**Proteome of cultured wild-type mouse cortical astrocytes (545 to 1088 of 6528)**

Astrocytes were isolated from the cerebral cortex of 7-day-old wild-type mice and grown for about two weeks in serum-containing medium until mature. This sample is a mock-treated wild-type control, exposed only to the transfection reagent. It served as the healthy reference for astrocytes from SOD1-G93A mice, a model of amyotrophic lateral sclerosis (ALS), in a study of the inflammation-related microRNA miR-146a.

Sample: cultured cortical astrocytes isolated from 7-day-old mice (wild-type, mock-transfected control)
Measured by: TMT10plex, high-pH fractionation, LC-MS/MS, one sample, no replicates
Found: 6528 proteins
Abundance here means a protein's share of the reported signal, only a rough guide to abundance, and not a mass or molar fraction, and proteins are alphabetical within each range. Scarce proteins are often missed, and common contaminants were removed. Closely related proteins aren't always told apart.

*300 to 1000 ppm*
Abca1
ABCC1
Abcf1
Abcf3
ACAD11
Acads
ACBD3
Aco1
Agpat3
Ahcyl1
Ahsa1
Ak3
Akr7a2
Aldh1a1
ALDH3A2
Aldh4a1
Aldh6a1
Aldoc
Ankfy1
Anxa11
Anxa7
Ap1g1
Ap2a2
APEH
Arpc1a
ARPC1B
Asl
Asrgl1
Atp1b1
Atp2b1
ATP2B4
ATP5F1
Atrx
Atxn10
BUB3
Capns1
Cc2d1b
CCDC93
Cdc37
Cert1
Chchd3
CLIC4
CLUH
Cnot1
Colgalt1
Cope
Cops2
CORO1B
COX4I1
Csrp2
Dbnl
DCLK1
Ddah2
Ddost
Dhx29
DIAPH1
Dlg1
Dnajc10
Dnajc7
Dnmt1
Dync1li2
Dync2h1
E9QAZ2 – Ribosomal protein L15
Echs1
Eef1b
EIF2S2
Eif3e
EIF4G2
EIF4G3
Erbin
Esyt1
Etfb
Exoc2
Farp1
Fkbp4
Fkbp8
FRYL
GAK
Galk1
GBF1
Gbp2
Gclc
Gfpt1
Glipr2
GLO1
Glul
Gnao1
Gnl1
Got1
GPD1
GPS1
Gss
Gsto1
Gusb
Hdgf
Herc2
Hexb
Hibch
Hk2
Hnrnpc
Hp1bp3
HSPE1
Hsph1
IDH3B
IKBIP
Impdh2
Inf2
Itpr1
ITSN1
Ivd
Khsrp
Lamb2
Lgals3
Lonp1
Mcm6
Mesd
Mia3
Mon2
MPP5
Mtco2
Mtrex
MYBBP1A
MYLK
Myo9b
Naa25
Nadk2
Naga
NBAS
Nln
Nsf
NSFL1C
Nudc
Nup133
Nup155
Oat
Opa1
Oplah
Osbp
P4HA2
Pals2
Parp1
PARVA
Pbxip1
Pdcd11
Pdhb
Pdlim1
PDXDC1
PEPD
Pfas
Pfkl
Phb1
Phkb
Pi4ka
Picalm
Pitpnb
Pla2g4a
Pnp
POLR2A
Polr2b
Ppp2r1a
Ppp5c
Prdx2
Prp4k
Prpf6
PSAT1
Psma4
PSMA7
Psmc4
PSMD11
Psmd5
Ptpn23
QNG1
RAB14
Rangap1
Rigi
RPA1
Rpl12
Rpl13
Rpl18
Rpl24
Rpl36a
Rpl7a
RPN2
Rps19
Scp2
SEC24C
SEC24D
SF3B1
Skic3
Skp1
Slc12a7
SLC25A11
Slc25a20
Slc25a24
Slc3a2
Slc5a3
Slk
SMC4
Smchd1
SNX7
SORBS1
SPECC1
Sri
SRP72
Srpra
Srrt
SRSF1
STRAP
Stt3a
Stxbp3
Suclg2
SUPT16
Supt5h
Swap70
Syncrip
TARDBP
Tbcd
TFRC
Tiprl
Tmem43
Trap1
TRAPPC8
Ubr2
Usp14
USP7
VAT1
Washc4
Washc5
Xpo7
XRN1
Ywhah
ZZEF1

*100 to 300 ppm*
Abat
Abcf2
Acadsb
ACIN1
Acot9
Acox1
Acsf2
ACSL1
ACSL6
ACSS2
Adam10
Add1
Add3
Afap1
Ago2
AKR1C14
Akt1
Aldh18a1
Aldh1a2
Ampd2
Ampd3
ANKRD17
Ap1m1
Apmap
ARHGAP35
Arpc4
Arpc5
Arvcf
Asns
Atp13a1
Atp5po
Atp6v1c1
Atxn2l
Baz1b
Bdh1
Blmh
BLVRB
Bpnt2
BSG
Bzw2
Cab39
Cand2
CAPG
Ccar1
Cd151
CDC16
CDH2
Cdk5rap3
Chordc1
CLASP1
CLASP2
Cnn3
COL18A1
Col1a2
Cops3
Coro1a
Cpne3
CRAT
CRIP2
Crot
CRYZ
Ctnnal1
Ctr9
CTSA
Cul4a
D3Z1N9
DDX17
Ddx21
DDX23
Ddx6
Dhx15
Dnaja2
DNPEP
EEF1D
EFHD2
Egfr
Ehd2
Eif2a
EIF3G
EIF3H
Eif3i
Eif4a1
Eif4b
Eif5
EML2
Erap1
Erp29
Erp44
Esyt2
Exoc4
FAM120A
Fam210a
FAT1
FNBP1
FNDC3B
FUBP1
Fubp3
FXR1
GEMIN5
Gfm1
Gja1
Gmds
GMPS
Gna13
Gnb1
Gpx1
GPX4
GRB2
Gsr
Gstp1
GTF2I
Gys1
Hbs1l
HEATR1
Hip1r
Hmgcs1
HNRNPR
Hsd17b12
Ilf3
IMPA1
Ipo7
Itga6
KIF1A
Kif2a
L3hypdh
LAMC1
Larp1
LASP1
LLGL1
LMOD1
LRRC40
Luc7l3
Macroh2a2
MAGT1
Maob
Map2
Map3k4
Mapk1
Mapk3
Mat2a
MCCC2
MDN1
MGAT5
Mical1
MOV10
Mta2
Mtarc2
Myadm
MYCBP2
Myef2
NCLN
Ncstn
NDUFA9
Ndufs2
Nebl
Nek9
Nmt1
NMT2
Nop56
Nploc4
Nrdc
NSDHL
Nsun2
NUB1
Nup153
NUP210
Ola1
P3H1
PABPC4
PACSIN2
Pak2
PAKAP
Park7
Pcna
Pcyox1
PDS5B
Pea15
Pebp1
PGM3
PHLDB1
Pik3r1
PLCB4
Plcd1
Plcg2
Plod1
Plod3
Pmpca
POFUT2
PPFIBP1
Ppid
Ppox
Prdx4
Prepl
Prex1
PRKCA
Prkcsh
Prmt1
PRMT5
Prrc1
PSMA1
Psmb5
Psmb7
Psmd14
PTPN13
PXN
Q91V76
Rab10
RAB1A
Rab2a
Rab3gap1
RAB3GAP2
Rabgap1
Rad50
RASA1
Rasa3
Rcn3
Rexo2
RHOA
Rp2
RPL10A
RPL11
Rpl32
Rpl34
Rps13
Rps15a
Rps18
Rps2
Rps24
Rps7
Sacm1l
Safb
Samm50
Sart3
Scrn1
Sdhb
SEC24B
Sec62
Sec63
Seh1l
SERBP1
SERPINB9
Setd3
Sfxn1
Skic2
SLC12A4
Slc1a3
Slc25a12
Slc25a18
Smarca5
SMARCC2
SNX1
Snx4
Snx6
Sorcs2
Sord
Sort1
Spag9
Srp54
Srp68
Srsf2
Srsf3
Srsf6
STAT1
Stat3
Stxbp1
Sugt1
Syne1
SYNE2
SYNJ1
Tbce
Tecr
TES
Thoc2
Thyn1
Timm44
Tm9sf3
Tmed10
TMED9
Tmx3
TNS1
Top2a
Tppp3
Trappc9
TRIP11
TRRAP
Tst
Ttll12
TXNDC5
Txnl1
U2af2
U2surp
Uap1l1
Ube2k
Ube2o
Ube2z
Ube3a
UBR5
Uchl1
UGGT2
Uqcrc1
Usp15
Usp24
USP4
UTP20
Vapa
VAPB
Vps13a
Vps26b
Wars1
WDR11
Wdr48
Znfx1